**Relb, Transcription factor RelB in Mus musculus**

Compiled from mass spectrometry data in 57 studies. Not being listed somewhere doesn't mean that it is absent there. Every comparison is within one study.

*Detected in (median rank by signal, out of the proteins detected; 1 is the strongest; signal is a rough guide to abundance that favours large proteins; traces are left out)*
  pelvis — no. 1900 of 6100 (1 study)
  activated CD4+ T cells — no. 1900 of 4600 (2 studies, 1500 to 2300)
  femur — no. 2400 of 6200 (1 study)
  spinal cord macrophages — no. 2900 of 8400 (1 study)
  activated B cells — no. 3000 of 7800 (2 studies, 2900 to 3100)
  naive CD4+ T cells — no. 2300 of 3800 (1 study)
  forearm bone — no. 3100 of 6400 (1 study)
  lung neutrophils — no. 2800 of 4200 (1 study)
  Th2 cells — no. 3700 of 7200 (2 studies, 2700 to 4700)
  preosteoclasts — no. 3400 of 5600 (1 study)
  natural killer cells — no. 3300 of 4600 (1 study)
  lymph node T cells — no. 4000 of 7000 (1 study)
  spleen — no. 4500 of 8300 (5 studies, 2600 to 5700)
  CD4+ T cells — no. 4200 of 7200 (4 studies, 1600 to 5400)
  RAW264.7 cells — no. 4000 of 6200 (1 study)
  B cells — no. 4200 of 6800 (2 studies, 4000 to 4300)
  CD8+ T cells — no. 4500 of 6900 (8 studies, middle half 3800 to 4800)
  γδT17 cells — no. 4300 of 6100 (1 study)
  embryonic fibroblasts — no. 5400 of 8800 (3 studies, 4200 to 5500)
  microglia — no. 5100 of 7400 (1 study)

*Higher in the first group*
  anti-CD40 (40 h) vs naive — B cells purified from lymph nodes of adult C57BL/6 mice — 1.6× (n=3)
  Compound 27 Elovl1 inhibitor (5 days) vs vehicle — cytoplasmic fraction of bone marrow cells from INR leukemic mice co-cultured with bone marrow endothelial cells — 2.9× (n=3)
  LPS (10 ng/ml, 24 h) vs untreated — bone marrow-derived macrophages differentiated in vitro with M-CSF from C57BL/6J mice — 2.1× (n=4)
  FOXK1 overexpression vs empty vector, both activated with CD3/CD28 for 24 h — primary CD4+ T cells from mice transduced with a Foxk1 vector vs primary CD4+ T cells from mice transduced with an empty vector — 1.6× (n=4)
  FOXK1 overexpression vs empty vector, both activated with CD3/CD28 for 48 h — primary CD4+ T cells from mice transduced with a Foxk1 vector vs primary CD4+ T cells from mice transduced with an empty vector — 1.6× (n=4)
  CD3/CD28 activation for 24 h vs non-stimulated, empty vector — primary CD4+ T cells from mice transduced with an empty vector — 2.2× (n=4)
  CD3/CD28 activation for 48 h vs non-stimulated, empty vector — primary CD4+ T cells from mice transduced with an empty vector — 2.2× (n=4)
  CD3/CD28 stimulation for 48 h vs not stimulated, Foxk1 knockout — CD8+ T cells from wild-type mice — 2× (n=4)
  DSS colitis day 10 vs healthy — decellularized extracellular matrix of colon from mice — 2.7× (n=5)
  Usp30 knockout vs wild type, IL-2 maintained — in vitro activated cytotoxic T lymphocytes from mouse, maintained in IL-2 — 1.8× (n=4)
  TCR restimulation (4 h) vs unstimulated — cytotoxic CD8+ T cells (CTL) generated in culture from P14 TCR-transgenic mouse lymphocytes — quantified only in TCR 4 h (n=3)
  Lrrc58 siRNA A vs scramble siRNA — primary hepatocytes isolated from mouse liver, cultured — 1.6× (n=5)
  LPS (24 h) vs untreated, in wild type cells — immortalized adult-derived mouse microglial (IMG) cells — 4.2× (n=3)
  LPS (24 h) vs untreated, in Kdm5b knockout cells — immortalized adult-derived mouse microglial (IMG) cells — 3.5× (n=3)
  liver-specific Uox knockout vs control — kidney of mice with hepatocyte-specific Uox deletion and control mice — quantified only in Uox cko (n=6)
  Neisseria OMVs (50 µg/mL, 24 h) vs PBS — mouse macrophages in culture — 9.3× (n=3)
  LPS (100 ng/ml, 24 h) vs untrained — macrophages differentiated in culture from mouse Hoxb8 progenitors with M-CSF — 1.9× (n=4)
  poly(I:C) (10 µg/ml, 24 h) vs untrained — macrophages differentiated in culture from mouse Hoxb8 progenitors with M-CSF — 2.8× (n=4)
  IL-4 vs untreated — cultured primary mouse mast cells — 1.8× (n=4)
  IgE and IL-4 vs untreated — cultured primary mouse mast cells — 2.5× (n=4)
  IgE and IL-33 vs untreated — cultured primary mouse mast cells — 2.8× (n=4)
  IL-4 and IL-33 vs untreated — cultured primary mouse mast cells — 1.7× (n=4)
  IgE, IL-4 and IL-33 vs untreated — cultured primary mouse mast cells — 1.5× (n=4)
  CpG vs mock — MutuDC dendritic cell line from mouse — 7.2× (n=3)
  bafilomycin A1 vs mock — MutuDC dendritic cell line from mouse — 6.1× (n=3)
  cerulein-induced acute pancreatitis vs sham — pancreas of mice — 2.6× (n=6)
  RANKL vs no RANKL, both with M-CSF and arginine — preosteoclasts derived from mouse bone marrow cells cultured with M-CSF — 1.7× (n=4)
  Pkp2 conditional knockout vs control — right ventricle of mice — 3× (n=5)
  4 weeks vs 1 week of age — spleen of C57BL/6J mice — 1.7× (n=10)
  IL-1β and IL-23 (psoriatic) vs IL-7 alone (homeostatic) — in vitro-expanded IL-17-producing γδ T cells from mouse lymph nodes — 1.6× (n=12)

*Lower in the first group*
  TLR9 ligand added vs none, in wild-type B cells stimulated with anti-IgM and anti-CD40 — splenic CD23+ B cells from mice, purified and stimulated in vitro — 1.6× (n=4)
  TLR9 ligand added vs none, in Rock1 knockout B cells stimulated with anti-IgM and anti-CD40 — splenic CD23+ B cells from mice, purified and stimulated in vitro — 1.6× (n=4)
  wild-type C. rodentium-attached cells (6 dpi) vs uninfected — EpCAM+ colonic epithelial cells sorted from distal colon of C57BL/6 mice — 3.3× (n=3)
  CRM12 C. rodentium-attached cells (6 dpi) vs uninfected — EpCAM+ colonic epithelial cells sorted from distal colon of C57BL/6 mice — 3× (n=3)
  C. rodentium-attached vs non-attached cells, wild-type infection at 6 dpi — EpCAM+ colonic epithelial cells sorted from distal colon of C57BL/6 mice — 1.9× (n=3)
  C. rodentium-attached vs non-attached cells, CRM12 infection at 6 dpi — EpCAM+ colonic epithelial cells sorted from distal colon of C57BL/6 mice — 1.6× (n=3)
  cycloheximide vs none, during 4.5 h anti-CD3 restimulation, wild type — in vitro activated cytotoxic T lymphocytes from mouse, maintained in IL-2 — 2× (n=4)
  low arginine vs normal arginine medium, both with DMSO — mouse MBEC4 brain microvascular endothelial cells — 2.3× (n=3)

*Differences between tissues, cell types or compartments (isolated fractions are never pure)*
  cTECs vs mTECs — Mus musculus — 1.5× lower (n=3)
  nucleus vs cytosol — mouse neural stem cells — quantified only in cytosol (n=4)
  pDC vs cDC2 — Mus musculus — 5.9× lower (n=4)

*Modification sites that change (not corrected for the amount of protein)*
  S552 phosphorylation (Q04863): insulin (100 nM, 10 min) vs no insulin, in control cells — mouse 3T3-L1 adipocytes differentiated in culture — quantified only in control insulin (n=6)
  S552 phosphorylation (Q04863): insulin (100 nM, 10 min) vs no insulin, in TNF-treated cells — mouse 3T3-L1 adipocytes differentiated in culture — 3.4× higher (n=4)
  S552 phosphorylation (Q04863): 4OHT induction of cRAF-ErT2 (2 h) vs non-induced, both with DMSO — Erk1-knockout, Erk2-null mouse embryonic stem cells expressing analogue-sensitive Erk2 Q103A and inducible cRAF-ErT2 — 4.2× higher (n=3)
  S552 phosphorylation (Q04863): 1-NM-PP1 vs DMSO pretreatment, both with 4OHT induction — Erk1-knockout, Erk2-null mouse embryonic stem cells expressing analogue-sensitive Erk2 Q103A and inducible cRAF-ErT2 — 2.7× lower (n=3)